## TG 18:0_20:2_18:3

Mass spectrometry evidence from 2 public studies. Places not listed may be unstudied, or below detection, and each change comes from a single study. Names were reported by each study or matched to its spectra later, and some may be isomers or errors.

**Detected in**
  blood plasma (Homo sapiens) — 1 study
  lung (Mus musculus) — 1 study
  lung (Mus musculus with Mycobacterium tuberculosis) — 1 study

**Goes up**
  Alport syndrome vs healthy control, in blood plasma of adult human donors: 1.5x (n=20)
  diabetic kidney disease vs healthy control, in blood plasma of adult human donors: 1.8x (n=15)